BT_2418 – START_2 domain-containing protein in Bacteroides thetaiotaomicron [Q8A526]

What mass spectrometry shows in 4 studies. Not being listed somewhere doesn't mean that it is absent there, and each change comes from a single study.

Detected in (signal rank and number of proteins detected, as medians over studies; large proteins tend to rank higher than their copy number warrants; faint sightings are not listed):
  cultured cells (Bacteroides thetaiotaomicron with Agathobacter rectalis)	rank 510 of 2000 (1 study)
  cultured cells	rank 720 of 1900 (4 studies, 540 to 880)

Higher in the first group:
  BT1221 (G6PDH) deletion vs wild type [whole cells of Bacteroides thetaiotaomicron VPI-5482]: 2.4-fold (n=6)
  rokA (glucokinase) deletion vs wild type [whole cells of Bacteroides thetaiotaomicron VPI-5482]: 2.5-fold (n=5)
  rokA deletion in ppGpp0 background vs ppGpp0 alone [whole cells of Bacteroides thetaiotaomicron VPI-5482]: 1.9-fold (n=6)